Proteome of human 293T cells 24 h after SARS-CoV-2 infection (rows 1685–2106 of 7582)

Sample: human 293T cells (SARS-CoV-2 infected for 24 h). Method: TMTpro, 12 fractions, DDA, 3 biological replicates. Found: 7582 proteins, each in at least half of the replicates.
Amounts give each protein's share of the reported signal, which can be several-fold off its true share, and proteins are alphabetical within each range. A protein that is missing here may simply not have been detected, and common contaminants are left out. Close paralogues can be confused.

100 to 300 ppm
Aladin (AAAS) [Q9NRG9]; L-aminoadipate-semialdehyde dehydrogenase-phosphopantetheinyl transferase (AASDHPPT) [Q9NRN7]; Acireductone dioxygenase (ADI1) [Q9BV57]; A-kinase anchor protein 8-like (AKAP8L) [Q9ULX6]; Chitobiosyldiphosphodolichol beta-mannosyltransferase (ALG1) [Q9BT22]; Dolichyl-phosphate beta-glucosyltransferase (ALG5) [Q9Y673]; Rabankyrin-5 (ANKFY1) [Q9P2R3]; Annexin A1 (ANXA1) [P04083]; Acylamino-acid-releasing enzyme (APEH) [P13798]; Apolipoprotein E (APOE) [P02649]; ADP-ribosylation factor 4 (ARF4) [P18085]; ADP-ribosylation factor GTPase-activating protein 1 (ARFGAP1) [Q8N6T3]; Arginine and glutamate-rich protein 1 (ARGLU1) [Q9NWB6]; Rho guanine nucleotide exchange factor 2 (ARHGEF2) [Q92974]; PRA1 family protein 3 (ARL6IP5) [O75915]; Armadillo repeat-containing protein 6 (ARMC6) [Q6NXE6]; Damage-control phosphatase ARMT1 (ARMT1) [Q9H993]; V-type proton ATPase subunit d 1 (ATP6V0D1) [P61421]; Bromodomain adjacent to zinc finger domain protein 2A (BAZ2A) [Q9UIF9]; Pre-mRNA-splicing factor SPF27 (BCAS2) [O75934]; Histone-arginine methyltransferase CARM1 (CARM1) [Q86X55]; Peripheral plasma membrane protein CASK (CASK) [O14936]; Cell division cycle protein 23 homolog (CDC23) [Q9UJX2]; Cyclin-dependent kinase 4 (CDK4) [P11802]; Cingulin (CGN) [Q9P2M7].
Chromatin assembly factor 1 subunit A (CHAF1A) [Q13111]; Charged multivesicular body protein 1a (CHMP1A) [Q9HD42]; Charged multivesicular body protein 4b (CHMP4B) [Q9H444]; Calcineurin B homologous protein 1 (CHP1) [Q99653]; CDGSH iron-sulfur domain-containing protein 2 (CISD2) [Q8N5K1]; Chloride channel CLIC-like protein 1 (CLCC1) [Q96S66]; Chloride intracellular channel protein 4 (CLIC4) [Q9Y696]; UMP-CMP kinase (CMPK1) [P30085]; Cytochrome c oxidase assembly factor 3 homolog, mitochondrial (COA3) [Q9Y2R0]; Collagen alpha-1(II) chain (COL2A1) [P02458]; COP9 signalosome complex subunit 7a (COPS7A) [Q9UBW8]; Copine-1 (CPNE1) [Q99829]; Cleavage and polyadenylation specificity factor subunit 3 (CPSF3) [Q9UKF6]; Crk-like protein (CRKL) [P46109]; Quinone oxidoreductase (CRYZ) [Q08257]; Casein kinase I isoform alpha (CSNK1A1) [P48729]; Cullin-4A (CUL4A) [Q13619]; Spliceosome-associated protein CWC15 homolog (CWC15) [Q9P013]; Cytochrome b5 type B (CYB5B) [O43169]; Dehydrogenase/reductase SDR family member 4 (DHRS4) [Q9BTZ2]; ATP-dependent RNA helicase DHX8 (DHX8) [Q14562]; Mitochondrial import inner membrane translocase subunit TIM14 (DNAJC19) [Q96DA6]; DnaJ homolog subfamily C member 2 (DNAJC2) [Q99543]; Desmocollin-2 (DSC2) [Q02487]; Cytoplasmic dynein 1 intermediate chain 2 (DYNC1I2) [Q13409].
Nondiscriminating glutamyl-tRNA synthetase EARS2, mitochondrial (EARS2) [Q5JPH6]; Enoyl-CoA delta isomerase 2 (ECI2) [O75521]; EH domain-containing protein 1 (EHD1) [Q9H4M9]; EH domain-containing protein 4 (EHD4) [Q9H223]; Peroxisomal bifunctional enzyme (EHHADH) [Q08426]; ELMO domain-containing protein 2 (ELMOD2) [Q8IZ81]; Endoplasmic reticulum-Golgi intermediate compartment protein 1 (ERGIC1) [Q969X5]; Exosome complex component RRP42 (EXOSC7) [Q15024]; Protein FAM3C (FAM3C) [Q92520]; Farnesyl pyrophosphate synthase (FDPS) [P14324]; Fibronectin type-III domain-containing protein 3A (FNDC3A) [Q9Y2H6]; Alpha-ketoglutarate-dependent dioxygenase FTO (FTO) [Q9C0B1]; Lysosomal alpha-glucosidase (GAA) [P10253]; Gamma-aminobutyric acid receptor-associated protein-like 2 (GABARAPL2) [P60520]; Cyclin-G-associated kinase (GAK) [O14976]; Glia maturation factor beta (GMFB) [P60983]; Golgin subfamily A member 4 (GOLGA4) [Q13439]; GTP-binding protein 1 (GTPBP1) [O00178]; Histone H1.3 (H1-3) [P16402]; Histone H3.2 (H3C15) [Q71DI3]; Jupiter microtubule associated homolog 1 (JPT1) [Q9UK76]; Lysine-rich nucleolar protein 1 (KNOP1) [Q1ED39]; Galectin-3-binding protein (LGALS3BP) [Q08380]; Leucine zipper protein 1 (LUZP1) [Q86V48]; Mitotic spindle assembly checkpoint protein MAD1 (MAD1L1) [Q9Y6D9].
Amine oxidase [flavin-containing] B (MAOB) [P27338]; Malonyl-CoA-acyl carrier protein transacylase, mitochondrial (MCAT) [Q8IVS2]; Glutathione S-transferase 3, mitochondrial (MGST3) [O14880]; Myosin phosphatase Rho-interacting protein (MPRIP) [Q6WCQ1]; Large ribosomal subunit protein mL40 (MRPL40) [Q9NQ50]; Large ribosomal subunit protein bL9m (MRPL9) [Q9BYD2]; Large ribosomal subunit protein mL65 (MRPS30) [Q9NP92]; Cytochrome c oxidase subunit 2 (MT-CO2) [P00403]; S-methyl-5'-thioadenosine phosphorylase (MTAP) [Q13126]; Methylenetetrahydrofolate reductase (NADPH) (MTHFR) [P42898]; Serine/threonine-protein kinase mTOR (MTOR) [P42345]; Myosin-14 (MYH14) [Q7Z406]; Unconventional myosin-Ic (MYO1C) [O00159]; NAD kinase 2, mitochondrial (NADK2) [Q4G0N4]; NADH dehydrogenase [ubiquinone] 1 alpha subcomplex subunit 2 (NDUFA2) [O43678]; NADH dehydrogenase [ubiquinone] 1 alpha subcomplex subunit 7 (NDUFA7) [O95182]; NADH dehydrogenase [ubiquinone] 1 alpha subcomplex assembly factor 4 (NDUFAF4) [Q9P032]; Ubiquitin-like protein NEDD8 (NEDD8) [Q15843]; Protein NipSnap homolog 1 (NIPSNAP1) [Q9BPW8]; 60S ribosomal export protein NMD3 (NMD3) [Q96D46]; Nucleolar protein 16 (NOP16) [Q9Y3C1]; Histone-lysine N-methyltransferase NSD2 (NSD2) [O96028]; Nucleoporin Nup37 (NUP37) [Q8NFH4]; Nucleoporin Nup43 (NUP43) [Q8NFH3]; Protein PBDC1 (PBDC1) [Q9BVG4].
Programmed cell death protein 6 (PDCD6) [O75340]; Phosphatidylinositol 5-phosphate 4-kinase type-2 gamma (PIP4K2C) [Q8TBX8]; Multifunctional procollagen lysine hydroxylase and glycosyltransferase LH3 (PLOD3) [O60568]; Xaa-Arg dipeptidase (PM20D2) [Q8IYS1]; DNA-directed RNA polymerase III subunit RPC2 (POLR3B) [Q9NW08]; Peptidyl-prolyl cis-trans isomerase G (PPIG) [Q13427]; Protein phosphatase methylesterase 1 (PPME1) [Q9Y570]; DNA primase small subunit (PRIM1) [P49642]; DNA primase large subunit (PRIM2) [P49643]; Phosphoserine phosphatase (PSPH) [P78330]; Prostaglandin E synthase 2 (PTGES2) [Q9H7Z7]; Transcriptional activator protein Pur-alpha (PURA) [Q00577]; Periodic tryptophan protein 1 homolog (PWP1) [Q13610]; Regulation of nuclear pre-mRNA domain-containing protein 2 (RPRD2) [Q5VT52]; Deoxynucleoside triphosphate triphosphohydrolase SAMHD1 (SAMHD1) [Q9Y3Z3]; Lysosome membrane protein 2 (SCARB2) [Q14108]; Protein SEC13 homolog (SEC13) [P55735]; Splicing factor 3B subunit 6 (SF3B6) [Q9Y3B4]; Endophilin-A2 (SH3GL1) [Q99961]; S-phase kinase-associated protein 1 (SKP1) [P63208]; Survival of motor neuron-related-splicing factor 30 (SMNDC1) [O75940]; Spermine synthase (SMS) [P52788]; Small nuclear ribonucleoprotein Sm D3 (SNRPD3) [P62318]; Sorting nexin-27 (SNX27) [Q96L92]; Signal peptidase complex subunit 3 (SPCS3) [P61009].
E3 ubiquitin-protein ligase CHIP (STUB1) [Q9UNE7]; Syntaxin-binding protein 3 (STXBP3) [O00186]; Tubulin-specific chaperone D (TBCD) [Q9BTW9]; Tubulin-specific chaperone E (TBCE) [Q15813]; Transcription elongation factor A protein 1 (TCEA1) [P23193]; Tuftelin-interacting protein 11 (TFIP11) [Q9UBB9]; Nucleolysin TIAR (TIAL1) [Q01085]; Mitochondrial import inner membrane translocase subunit Tim23 (TIMM23) [O14925]; Transmembrane 9 superfamily member 2 (TM9SF2) [Q99805]; Transmembrane 9 superfamily member 3 (TM9SF3) [Q9HD45]; tRNA (adenine(58)-N(1))-methyltransferase non-catalytic subunit TRM6 (TRMT6) [Q9UJA5]; Thiosulfate sulfurtransferase (TST) [Q16762]; Thioredoxin-like protein 1 (TXNL1) [O43396]; UDP-N-acetylhexosamine pyrophosphorylase (UAP1) [Q16222]; Ubiquitin-conjugating enzyme E2 L3 (UBE2L3) [P68036]; Ubiquitin conjugation factor E4 A (UBE4A) [Q14139]; E3 ubiquitin-protein ligase UBR5 (UBR5) [O95071]; UBX domain-containing protein 4 (UBXN4) [Q92575]; Uroporphyrinogen decarboxylase (UROD) [P06132]; Vesicle-associated membrane protein 7 (VAMP7) [P51809]; Wings apart-like protein homolog (WAPL) [Q7Z5K2]; WD repeat-containing protein 11 (WDR11) [Q9BZH6]; WD repeat-containing protein 5 (WDR5) [P61964]; Pre-mRNA-splicing factor SYF1 (XAB2) [Q9HCS7]; Xaa-Pro aminopeptidase 1 (XPNPEP1) [Q9NQW7].
MYND-type zinc finger-containing chromatin reader ZMYND8 (ZMYND8) [Q9ULU4].

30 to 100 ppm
Protein AATF (AATF) [Q9NY61]; Acyl-CoA dehydrogenase family member 11 (ACAD11) [Q709F0]; Cytoplasmic aconitate hydratase (ACO1) [P21399]; Acyl-coenzyme A thioesterase 13 (ACOT13) [Q9NPJ3]; Acyl-coenzyme A thioesterase 9, mitochondrial (ACOT9) [Q9Y305]; Long-chain-fatty-acid--CoA ligase 1 (ACSL1) [P33121]; Gamma-adducin (ADD3) [Q9UEY8]; Aldo-keto reductase family 1 member A1 (AKR1A1) [P14550]; Aflatoxin B1 aldehyde reductase member 2 (AKR7A2) [O43488]; Aldehyde dehydrogenase family 16 member A1 (ALDH16A1) [Q8IZ83]; AMP deaminase 2 (AMPD2) [Q01433]; Anaphase-promoting complex subunit 1 (ANAPC1) [Q9H1A4]; Anillin (ANLN) [Q9NQW6]; ADP-ribosylation factor GTPase-activating protein 2 (ARFGAP2) [Q8N6H7]; Rho GTPase-activating protein 5 (ARHGAP5) [Q13017]; E3 ubiquitin-protein ligase ARIH1 (ARIH1) [Q9Y4X5]; ADP-ribosylation factor-like protein 8B (ARL8B) [Q9NVJ2]; Actin-related protein 2/3 complex subunit 1B (ARPC1B) [O15143]; Argininosuccinate synthase (ASS1) [P00966]; ATPase family AAA domain-containing protein 2 (ATAD2) [Q6PL18]; Atlastin-2 (ATL2) [Q8NHH9].
Atlastin-3 (ATL3) [Q6DD88]; Copper transport protein ATOX1 (ATOX1) [O00244]; V-type proton ATPase 116 kDa subunit a 1 (ATP6V0A1) [Q93050]; V-type proton ATPase subunit H (ATP6V1H) [Q9UI12]; Lipid droplet-regulating VLDL assembly factor AUP1 (AUP1) [Q9Y679]; Biliverdin reductase A (BLVRA) [P53004]; Vesicle transport protein SEC20 (BNIP1) [Q12981]; Biorientation of chromosomes in cell division protein 1-like 1 (BOD1L1) [Q8NFC6]; Cell adhesion molecule 1 (CADM1) [Q9BY67]; Mitochondrial potassium channel (CCDC51) [Q96ER9]; Coiled-coil domain-containing protein 6 (CCDC6) [Q16204]; G2/mitotic-specific cyclin-B1 (CCNB1) [P14635]; Cadherin-2 (CDH2) [P19022]; CDKN2A-interacting protein (CDKN2AIP) [Q9NXV6]; Cell surface hyaluronidase CEMIP2 (CEMIP2) [Q9UHN6]; Cilia- and flagella-associated protein 20 (CFAP20) [Q9Y6A4]; Coiled-coil-helix-coiled-coil-helix domain-containing protein 2 (CHCHD2) [Q9Y6H1]; Protein cholesin (CHLSN) [Q9BRJ6]; Charged multivesicular body protein 5 (CHMP5) [Q9NZZ3]; Cold-inducible RNA-binding protein (CIRBP) [Q14011]; Cytoskeleton-associated protein 2 (CKAP2) [Q8WWK9].
CLIP-associating protein 1 (CLASP1) [Q7Z460]; CLIP-associating protein 2 (CLASP2) [O75122]; Calmegin (CLGN) [O14967]; CAP-Gly domain-containing linker protein 1 (CLIP1) [P30622]; ATP-dependent Clp protease proteolytic subunit, mitochondrial (CLPP) [Q16740]; Protein CMSS1 (CMSS1) [Q9BQ75]; Calponin-2 (CNN2) [Q99439]; Protein canopy homolog 3 (CNPY3) [Q9BT09]; Coilin (COIL) [P38432]; Catechol O-methyltransferase (COMT) [P21964]; Coatomer subunit gamma-2 (COPG2) [Q9UBF2]; Heme A synthase COX15 (COX15) [Q7KZN9]; Cytochrome c oxidase subunit 6B1 (COX6B1) [P14854]; Cysteine and glycine-rich protein 2 (CSRP2) [Q16527]; Transcriptional repressor CTCF (CTCF) [P49711]; Lysosomal protective protein (CTSA) [P10619]; Cathepsin B (CTSB) [P07858]; Pre-mRNA-splicing factor CWC22 homolog (CWC22) [Q9HCG8]; Spliceosome-associated protein CWC27 homolog (CWC27) [Q6UX04]; CWF19-like protein 1 (CWF19L1) [Q69YN2]; Cytoplasmic FMR1-interacting protein 1 (CYFIP1) [Q7L576].
DAZ-associated protein 1 (DAZAP1) [Q96EP5]; DDB1- and CUL4-associated factor 1 (DCAF1) [Q9Y4B6]; Dynactin subunit 4 (DCTN4) [Q9UJW0]; DCN1-like protein 5 (DCUN1D5) [Q9BTE7]; ATP-dependent RNA helicase DDX19A (DDX19A) [Q9NUU7]; ATP-dependent RNA helicase DDX39A (DDX39A) [O00148]; ATP-dependent RNA helicase DDX55 (DDX55) [Q8NHQ9]; 2,4-dienoyl-CoA reductase [(3E)-enoyl-CoA-producing], mitochondrial (DECR1) [Q16698]; Dihydrofolate reductase (DHFR) [P00374]; Dehydrogenase/reductase SDR family member 7B (DHRS7B) [Q6IAN0]; ATP-dependent DNA/RNA helicase DHX36 (DHX36) [Q9H2U1]; DnaJ homolog subfamily B member 11 (DNAJB11) [Q9UBS4]; DnaJ homolog subfamily C member 10 (DNAJC10) [Q8IXB1]; DnaJ homolog subfamily C member 13 (DNAJC13) [O75165]; UDP-N-acetylglucosamine--dolichyl-phosphate N-acetylglucosaminephosphotransferase (DPAGT1) [Q9H3H5]; Dihydropyrimidinase-related protein 3 (DPYSL3) [Q14195]; Dihydropyrimidinase-related protein 5 (DPYSL5) [Q9BPU6]; Dystonin (DST) [Q03001]; Translation initiation factor eIF2B subunit gamma (EIF2B3) [Q9NR50]; Eukaryotic translation initiation factor 2D (EIF2D) [P41214]; Eukaryotic translation initiation factor 6 (EIF6) [P56537].
Elongator complex protein 2 (ELP2) [Q6IA86]; ER membrane protein complex subunit 8 (EMC8) [O43402]; Ribosomal RNA small subunit methyltransferase NEP1 (EMG1) [Q92979]; Band 4.1-like protein 3 (EPB41L3) [Q9Y2J2]; Endoplasmic reticulum-Golgi intermediate compartment protein 3 (ERGIC3) [Q9Y282]; N-acetyltransferase ESCO1 (ESCO1) [Q5FWF5]; Exocyst complex component 7 (EXOC7) [Q9UPT5]; Exosome complex component MTR3 (EXOSC6) [Q5RKV6]; Constitutive coactivator of PPAR-gamma-like protein 1 (FAM120A) [Q9NZB2]; FAD synthase (FLAD1) [Q8NFF5]; Fragile X messenger ribonucleoprotein 1 (FMR1) [Q06787]; Fibronectin type III domain-containing protein 3B (FNDC3B) [Q53EP0]; Glutaryl-CoA dehydrogenase, mitochondrial (GCDH) [Q92947]; Gamma-glutamyl hydrolase (GGH) [Q92820]; GDP-mannose 4,6 dehydratase (GMDS) [O60547]; Mannose-1-phosphate guanylyltransferase regulatory subunit alpha (GMPPA) [Q96IJ6]; Guanine nucleotide-binding protein-like 1 (GNL1) [P36915]; Guanine nucleotide-binding protein-like 3-like protein (GNL3L) [Q9NVN8]; Dihydroxyacetone phosphate acyltransferase (GNPAT) [O15228]; Glucosamine-6-phosphate deaminase 1 (GNPDA1) [P46926]; Histone H2AX (H2AX) [P16104].
Putative histone H2B type 2-C (H2BC20P) [Q6DN03]; Heme-binding protein 1 (HEBP1) [Q9NRV9]; Beta-hexosaminidase subunit alpha (HEXA) [P06865]; Hepatocyte growth factor-regulated tyrosine kinase substrate (HGS) [O14964]; Porphobilinogen deaminase (HMBS) [P08397]; Inactive hydroxysteroid dehydrogenase-like protein 1 (HSDL1) [Q3SXM5]; Heat shock protein beta-1 (HSPB1) [P04792]; Inhibitor of nuclear factor kappa-B kinase-interacting protein (IKBIP) [Q70UQ0]; 2-hydroxyacyl-CoA lyase 2 (ILVBL) [A1L0T0]; Protein IWS1 homolog (IWS1) [Q96ST2]; Lysine-specific demethylase 2A (KDM2A) [Q9Y2K7]; Kinesin-like protein KIF20A (KIF20A) [O95235]; Kinesin-like protein KIF2A (KIF2A) [O00139]; Kinesin light chain 1 (KLC1) [Q07866]; Importin subunit alpha-4 (KPNA3) [O00505]; La-related protein 4 (LARP4) [Q71RC2]; LEM domain-containing protein 2 (LEMD2) [Q8NC56]; DNA ligase 1 (LIG1) [P18858]; Prolow-density lipoprotein receptor-related protein 1 (LRP1) [Q07954]; U6 snRNA-associated Sm-like protein LSm2 (LSM2) [Q9Y333]; U6 snRNA-associated Sm-like protein LSm4 (LSM4) [Q9Y4Z0].
Acyl-protein thioesterase 1 (LYPLA1) [O75608]; Dolichyl-diphosphooligosaccharide--protein glycosyltransferase subunit MAGT1 (MAGT1) [Q9H0U3]; Protein MAK16 homolog (MAK16) [Q9BXY0]; Alpha-mannosidase 2 (MAN2A1) [Q16706]; Microtubule-associated protein 1 light chain 3 beta (MAP1LC3B) [Q9GZQ8]; Dual specificity mitogen-activated protein kinase kinase 2 (MAP2K2) [P36507]; Myc-associated zinc finger protein (MAZ) [P56270]; Methyl-CpG-binding domain protein 3 (MBD3) [O95983]; Mediator of RNA polymerase II transcription subunit 1 (MED1) [Q15648]; Mitofusin-2 (MFN2) [O95140]; Corrinoid adenosyltransferase MMAB (MMAB) [Q96EY8]; Small ribosomal subunit protein uS15m (MRPS15) [P82914]; Small ribosomal subunit protein mS26 (MRPS26) [Q9BYN8]; Small ribosomal subunit protein mS34 (MRPS34) [P82930]; Small ribosomal subunit protein mS35 (MRPS35) [P82673]; DNA mismatch repair protein Msh3 (MSH3) [P20585]; Nuclear cap-binding protein subunit 2 (NCBP2) [P52298]; BOS complex subunit NCLN (NCLN) [Q969V3]; Nuclear receptor corepressor 1 (NCOR1) [O75376]; Nucleoporin NDC1 (NDC1) [Q9BTX1]; Kinetochore protein NDC80 homolog (NDC80) [O14777].
NADH dehydrogenase [ubiquinone] 1 alpha subcomplex subunit 12 (NDUFA12) [Q9UI09]; NADH dehydrogenase [ubiquinone] 1 beta subcomplex subunit 3 (NDUFB3) [O43676]; NADH dehydrogenase [ubiquinone] iron-sulfur protein 8, mitochondrial (NDUFS8) [O00217]; Ribosome quality control complex subunit NEMF (NEMF) [O60524]; Cysteine desulfurase (NFS1) [Q9Y697]; H/ACA ribonucleoprotein complex subunit 2 (NHP2) [Q9NX24]; Omega-amidase NIT2 (NIT2) [Q9NQR4]; RNA-binding protein NOB1 (NOB1) [Q9ULX3]; U3 small nucleolar RNA-associated protein NOL7 (NOL7) [Q9UMY1]; Nucleolar protein 8 (NOL8) [Q76FK4]; Nucleobindin-1 (NUCB1) [Q02818]; Nucleoporin p58/p45 (NUP58) [Q9BVL2]; Nuclear transport factor 2 (NUTF2) [P61970]; Oxysterol-binding protein-related protein 8 (OSBPL8) [Q9BZF1]; Palladin (PALLD) [Q8WX93]; Bifunctional 3'-phosphoadenosine 5'-phosphosulfate synthase 1 (PAPSS1) [O43252]; PCI domain-containing protein 2 (PCID2) [Q5JVF3]; 2',5'-phosphodiesterase 12 (PDE12) [Q6L8Q7]; Xaa-Pro dipeptidase (PEPD) [P12955]; Peroxisomal membrane protein PEX14 (PEX14) [O75381]; ATP-dependent 6-phosphofructokinase, platelet type (PFKP) [Q01813].
Profilin-2 (PFN2) [P35080]; PHD finger-like domain-containing protein 5A (PHF5A) [Q7RTV0]; GPI-anchor transamidase component PIGS (PIGS) [Q96S52]; Phosphatidylinositol transfer protein alpha isoform (PITPNA) [Q00169]; 5'-3' exonuclease PLD3 (PLD3) [Q8IV08]; Perilipin-2 (PLIN2) [Q99541]; Procollagen-lysine,2-oxoglutarate 5-dioxygenase 2 (PLOD2) [O00469]; DNA polymerase alpha subunit B (POLA2) [Q14181]; DNA-directed RNA polymerases I, II, and III subunit RPABC1 (POLR2E) [P19388]; DNA-directed RNA polymerases I, II, and III subunit RPABC3 (POLR2H) [P52434]; DNA-directed RNA polymerase III subunit RPC1 (POLR3A) [O14802]; Liprin-alpha-1 (PPFIA1) [Q13136]; Serine/threonine-protein phosphatase 2A 65 kDa regulatory subunit A beta isoform (PPP2R1B) [P30154]; Serine/threonine-protein phosphatase 6 regulatory subunit 3 (PPP6R3) [Q5H9R7]; Peptidylprolyl isomerase domain and WD repeat-containing protein 1 (PPWD1) [Q96BP3]; Guanine nucleotide-exchange factor SEC12 (PREB) [Q9HCU5]; Prolyl endopeptidase-like (PREPL) [Q4J6C6]; 5'-AMP-activated protein kinase subunit gamma-1 (PRKAG1) [P54619]; Ribose-phosphate pyrophosphokinase 2 (PRPS2) [P11908]; Phosphoribosyl pyrophosphate synthase-associated protein 1 (PRPSAP1) [Q14558]; Protein PRRC2B (PRRC2B) [Q5JSZ5].
Proteasome inhibitor PI31 subunit (PSMF1) [Q92530]; Peptidyl-tRNA hydrolase 2, mitochondrial (PTRH2) [Q9Y3E5]; Pseudouridylate synthase 7 homolog (PUS7) [Q96PZ0]; Partner of Y14 and mago (PYM1) [Q9BRP8]; Ras-related protein Rab-13 (RAB13) [P51153]; Ras-related protein Rab-1A (RAB1A) [P62820]; Rac GTPase-activating protein 1 (RACGAP1) [Q9H0H5]; RPA-related protein RADX (RADX) [Q6NSI4]; Retinoblastoma-associated protein (RB1) [P06400]; Probable RNA-binding protein 19 (RBM19) [Q9Y4C8]; 2-iminobutanoate/2-iminopropanoate deaminase (RIDA) [P52758]; Ribosomal oxygenase 2 (RIOX2) [Q8IUF8]; RNA-binding protein with serine-rich domain 1 (RNPS1) [Q15287]; Ribosomal RNA-processing protein 7 homolog A (RRP7A) [Q9Y3A4]; Ribosomal RNA-processing protein 8 (RRP8) [O43159]; Remodeling and spacing factor 1 (RSF1) [Q96T23]; RUN and FYVE domain-containing protein 1 (RUFY1) [Q96T51]; Serine--tRNA ligase, mitochondrial (SARS2) [Q9NP81]; Secretory carrier-associated membrane protein 4 (SCAMP4) [Q969E2]; Stearoyl-CoA desaturase (SCD) [O00767]; Protein SCO1 homolog, mitochondrial (SCO1) [O75880].
Secernin-1 (SCRN1) [Q12765]; Signal peptidase complex catalytic subunit SEC11A (SEC11A) [P67812]; Protein transport protein Sec23B (SEC23B) [Q15437]; Splicing factor 3B subunit 4 (SF3B4) [Q15427]; Sideroflexin-3 (SFXN3) [Q9BWM7]; Adapter SH3BGRL (SH3BGRL) [O75368]; Serine hydroxymethyltransferase, cytosolic (SHMT1) [P34896]; Superkiller complex protein 3 (SKIC3) [Q6PGP7]; Monocarboxylate transporter 1 (SLC16A1) [P53985]; Neutral amino acid transporter B(0) (SLC1A5) [Q15758]; Mitochondrial ornithine transporter 1 (SLC25A15) [Q9Y619]; Mitochondrial carnitine/acylcarnitine carrier protein (SLC25A20) [O43772]; Kanadaptin (SLC4A1AP) [Q9BWU0]; SWI/SNF-related matrix-associated actin-dependent regulator of chromatin subfamily A member 1 (SMARCA1) [P28370]; Sphingomyelin phosphodiesterase 4 (SMPD4) [Q9NXE4]; U1 small nuclear ribonucleoprotein C (SNRPC) [P09234]; Sorting nexin-1 (SNX1) [Q13596]; Sorting nexin-3 (SNX3) [O60493]; Sterol O-acyltransferase 1 (SOAT1) [P35610]; Cytospin-A (SPECC1L) [Q69YQ0]; Sepiapterin reductase (SPR) [P35270].
Spectrin beta chain, non-erythrocytic 2 (SPTBN2) [O15020]; Serine/arginine-rich splicing factor 11 (SRSF11) [Q05519]; Signal transducer and activator of transcription 3 (STAT3) [P40763]; Spermatid perinuclear RNA-binding protein (STRBP) [Q96SI9]; Syntaxin-18 (STX18) [Q9P2W9]; Translational activator of cytochrome c oxidase 1 (TACO1) [Q9BSH4]; Protein TASOR (TASOR) [Q9UK61]; THO complex subunit 5 (THOC5) [Q13769]; Mitochondrial import inner membrane translocase subunit Tim17-B (TIMM17B) [O60830]; Calcium load-activated calcium channel (TMCO1) [Q9UM00]; TATA element modulatory factor (TMF1) [P82094]; Torsin-1A-interacting protein 2 (TOR1AIP2) [Q8NFQ8]; Tumor protein D52 (TPD52) [P55327]; Trafficking protein particle complex subunit 8 (TRAPPC8) [Q9Y2L5]; tRNA (guanine(27)-N(2))-dimethyltransferase (TRMT1L) [Q7Z2T5]; Tumor susceptibility gene 101 protein (TSG101) [Q99816]; Translocator protein (TSPO) [P30536]; Tubulin alpha-1C chain (TUBA1C) [Q9BQE3]; Tubulin beta-2B chain (TUBB2B) [Q9BVA1]; Thioredoxin domain-containing protein 9 (TXNDC9) [O14530]; Ubiquitin-conjugating enzyme E2 S (UBE2S) [Q16763].
Ubiquitin-conjugating enzyme E2 T (UBE2T) [Q9NPD8]; Ubiquitin conjugation factor E4 B (UBE4B) [O95155]; Ubiquitin recognition factor in ER-associated degradation protein 1 (UFD1) [Q92890]; Cytochrome b-c1 complex subunit 9 (UQCR10) [Q9UDW1]; Nucleolar pre-ribosomal-associated protein 1 (URB1) [O60287]; Unhealthy ribosome biogenesis protein 2 homolog (URB2) [Q14146]; Ubiquitin carboxyl-terminal hydrolase 24 (USP24) [Q9UPU5]; Vacuolar protein-sorting-associated protein 25 (VPS25) [Q9BRG1]; von Willebrand factor A domain-containing protein 8 (VWA8) [A3KMH1]; WD repeat-containing protein 18 (WDR18) [Q9BV38]; WD repeat-containing protein 48 (WDR48) [Q8TAF3]; Wolframin (WFS1) [O76024]; Protein Wiz (WIZ) [O95785]; Y-box-binding protein 3 (YBX3) [P16989]; YEATS domain-containing protein 2 (YEATS2) [Q9ULM3]; YTH domain-containing protein 1 (YTHDC1) [Q96MU7]; YTH domain-containing family protein 3 (YTHDF3) [Q7Z739]; Transcriptional repressor protein YY1 (YY1) [P25490]; Zinc finger MYM-type protein 4 (ZMYM4) [Q5VZL5].